**NUMA1 Nuclear mitotic apparatus protein 1 in Bos taurus [F1N7I5]**

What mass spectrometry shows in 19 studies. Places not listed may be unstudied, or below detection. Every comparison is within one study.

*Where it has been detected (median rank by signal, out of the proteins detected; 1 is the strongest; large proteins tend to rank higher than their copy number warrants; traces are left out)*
MDBK cells [no. 22 of 3100 (1 study)]
MDBK cells (Bos taurus with Caprine alphaherpesvirus 1) [no. 23 of 3100 (1 study)]
arcuate nucleus [no. 60 of 4300 (1 study)]
rumen epithelium [no. 110 of 3000 (1 study)]
testis [no. 140 of 4400 (1 study)]
anterior pituitary [no. 170 of 3800 (1 study)]
peripheral blood lymphocytes [no. 160 of 1900 (1 study)]
kidney [no. 860 of 5200 (1 study)]
corpus luteum [no. 760 of 1700 (1 study)]
cumulus cells [no. 900 of 2100 (1 study)]
blastocyst [no. 910 of 2200 (2 studies, 240 to 1600)]
granulosa cells [no. 1500 of 4100 (1 study)]
submandibular gland [no. 1600 of 3100 (1 study)]
myoblasts [no. 2000 of 4800 (1 study)]

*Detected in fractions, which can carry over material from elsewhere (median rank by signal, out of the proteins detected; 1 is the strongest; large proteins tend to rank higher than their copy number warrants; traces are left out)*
uterine fluid, extracellular vesicles [no. 120 of 1200 (1 study)]
endometrium, decellularized extracellular matrix [no. 380 of 1900 (1 study)]
ovarian cortex, decellularized extracellular matrix [no. 400 of 1900 (1 study)]

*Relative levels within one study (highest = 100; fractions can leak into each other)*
blastocyst 100, 4-6 cell embryo 11, 8-12 cell embryo 8
endometrium decellularized extracellular matrix 100, ovarian cortex decellularized extracellular matrix 98, oviduct decellularized extracellular matrix 46, ovarian medulla decellularized extracellular matrix 44

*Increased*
culture medium of knee articular cartilage explants from 1-2-week-old calves; TNFα/IL-6/sIL-6R cytokines vs untreated: 11x (n=3)
culture medium of knee articular cartilage explants from 1-2-week-old calves; injury plus cytokines vs untreated: 15x (n=3)
pools of 4 in vivo-developed embryos from Holstein donor cows; blastocyst vs 8-12 cell stage: 8.7x (n=4)

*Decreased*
corpus luteum of German Fleckvieh dairy cows; pregnancy month >7 vs month 1-2: quantified only in Pregnancy mo 1-2 (n=8)

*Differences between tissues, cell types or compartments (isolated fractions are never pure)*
Bos taurus decellularized extracellular matrix; endometrium vs oviduct: 2.2x higher (n=10)
insoluble fraction of lens cortex fiber cells from bovine lenses; outer cortex region 1 vs outer cortex region 2: 4.8x higher (n=4)
Bos taurus decellularized extracellular matrix; ovarian cortex vs ovarian medulla: 2.2x higher (n=10)